Arabidopsis thaliana PES2 (Phytyl ester synthase 2, chloroplastic)

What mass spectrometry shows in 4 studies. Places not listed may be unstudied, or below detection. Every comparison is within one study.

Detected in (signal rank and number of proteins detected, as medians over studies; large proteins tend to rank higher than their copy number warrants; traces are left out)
  whole plant [#6400 of 10000 (1 study)]

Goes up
  leaves of 28-day-old Arabidopsis thaliana plants | pNHP1 line vs wild type | 1.6× (n=3)
  leaves of 28-day-old Arabidopsis thaliana plants | pNHP2 line vs wild type | 1.9× (n=3)
  12-day-old Arabidopsis thaliana seedlings | snap33-1 mutant vs wild type | 6.5× (n=3)
  Arabidopsis thaliana plants | nitrogen starvation vs control with nitrogen, in atg7 knockout | 2.3× (n=4)
  Arabidopsis thaliana plants | nitrogen starvation vs control with nitrogen, in atg8 nine-gene mutant | 1.7× (n=4)